## DSE3, Protein DSE3 in Saccharomyces cerevisiae

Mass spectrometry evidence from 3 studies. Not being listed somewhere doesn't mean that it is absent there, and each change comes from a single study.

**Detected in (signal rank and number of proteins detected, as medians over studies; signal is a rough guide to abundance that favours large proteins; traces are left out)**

- cultured cells; rank 2700 of 4500 (1 study)

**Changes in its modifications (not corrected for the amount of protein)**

- S145 phosphorylation (Q08729): nitrogen starvation vs exponential growth, wild type, in Saccharomyces cerevisiae wild-type cells grown in synthetic dextrose complete medium: 3.8x lower (n=6)
- S21 phosphorylation (Q08729): rim15 deletion vs wild type, both treated with rapamycin for 1 h, in Saccharomyces cerevisiae cells grown in synthetic dextrose complete medium: 8.7x lower (n=3)
- S21 phosphorylation (Q08729): nitrogen starvation vs exponential growth, wild type, in Saccharomyces cerevisiae wild-type cells grown in synthetic dextrose complete medium: 2.7x lower (n=6)
- S371 phosphorylation (Q08729): nitrogen starvation vs exponential growth, wild type, in Saccharomyces cerevisiae wild-type cells grown in synthetic dextrose complete medium: 3.9x lower (n=6)
- S395 phosphorylation (Q08729): nitrogen starvation vs exponential growth, wild type, in Saccharomyces cerevisiae wild-type cells grown in synthetic dextrose complete medium: 2.9x lower (n=6)
- S395 phosphorylation (Q08729): starvation vs exponential growth, in Saccharomyces cerevisiae BY4741 cells: quantified only in Exponential (n=2)
- S50 phosphorylation (Q08729): nitrogen starvation vs exponential growth, wild type, in Saccharomyces cerevisiae wild-type cells grown in synthetic dextrose complete medium: 4.4x lower (n=6)
- S87 phosphorylation (Q08729): rim15 deletion vs wild type, both treated with rapamycin for 1 h, in Saccharomyces cerevisiae cells grown in synthetic dextrose complete medium: 3.4x lower (n=3)
- S87 phosphorylation (Q08729): nitrogen starvation vs exponential growth, wild type, in Saccharomyces cerevisiae wild-type cells grown in synthetic dextrose complete medium: 4.5x lower (n=6)
- T365 phosphorylation (Q08729): nitrogen starvation vs exponential growth, wild type, in Saccharomyces cerevisiae wild-type cells grown in synthetic dextrose complete medium: 4x lower (n=6)